Amino acids, glucose and lactate in urine from normothermically perfused pig kidneys in the first hour

Pig kidneys were removed, flushed with cold IGL-1 preservation solution and immediately connected to an isolated circuit perfused at body temperature with the animal's own whole blood. The urine they produced during the first hour of perfusion was collected and analysed. A targeted panel of glucose, lactate and common amino acids was measured by LC-MS. These control kidneys had no deliberate warm or cold ischemia before perfusion.

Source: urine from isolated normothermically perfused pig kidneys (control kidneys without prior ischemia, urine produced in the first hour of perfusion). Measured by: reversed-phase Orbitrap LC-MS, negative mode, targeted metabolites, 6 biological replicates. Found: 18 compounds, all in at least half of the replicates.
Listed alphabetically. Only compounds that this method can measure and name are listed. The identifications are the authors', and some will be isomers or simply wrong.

  Alanine
  Arginine
  Asparagine
  Glucose
  Glutamic acid
  Glutamine
  Glycine
  Lactic acid
  Leucine or Isoleucine
  Lysine
  Methionine
  Phenylalanine
  Proline
  Serine
  Threonine
  Tryptophan
  Tyrosine
  Valine

The panel is targeted, so it covers only glucose, lactate and a set of amino acids.